Arabidopsis thaliana Bifunctional UDP-glucose 4-epimerase and UDP-xylose 4-epimerase 3 (UGE3) [Q8LDN8]

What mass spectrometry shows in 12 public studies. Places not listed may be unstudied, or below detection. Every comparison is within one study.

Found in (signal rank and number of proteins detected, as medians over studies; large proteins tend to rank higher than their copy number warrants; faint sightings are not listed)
* mature pollen | #790 of 3700 (1 study)
* cultured cells | #1000 of 3500 (1 study)
* seed | #1600 of 7800 (1 study)
* seedling | #2900 of 6200 (4 studies, 1100 to 4200)
* whole plant | #3700 of 7700 (2 studies, 1800 to 5500)

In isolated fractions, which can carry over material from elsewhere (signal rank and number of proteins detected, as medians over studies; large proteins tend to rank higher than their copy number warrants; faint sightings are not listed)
* seed, polysomes | #810 of 6400 (1 study)
* seed, monosomes | #1000 of 5900 (1 study)

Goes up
* phosphate vs phosphate-starved, in Arabidopsis thaliana suspension cell cultures: 1.8-fold (n=4)

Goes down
* 72 h white light vs 0 h (etiolated), in whole seedlings of Arabidopsis thaliana Col-0 grown 3 days in the dark: 4.1-fold (n=3)
* 96 h white light vs 0 h (etiolated), in whole seedlings of Arabidopsis thaliana Col-0 grown 3 days in the dark: 3.9-fold (n=3)
* nitrogen starvation vs control with nitrogen, in atg5 knockout, in Arabidopsis thaliana plants: 35-fold (n=4)
* nitrogen starvation vs control with nitrogen, in atg8 nine-gene mutant, in Arabidopsis thaliana plants: 36-fold (n=4)

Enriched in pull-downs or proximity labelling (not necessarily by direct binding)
* FAMA-TurboID-Venus vs nuclear TurboID-YFP-NLS, both with 50 µM biotin for 3 h, in streptavidin pull-downs from 5-day-old Arabidopsis thaliana seedlings: 3.6-fold (n=3)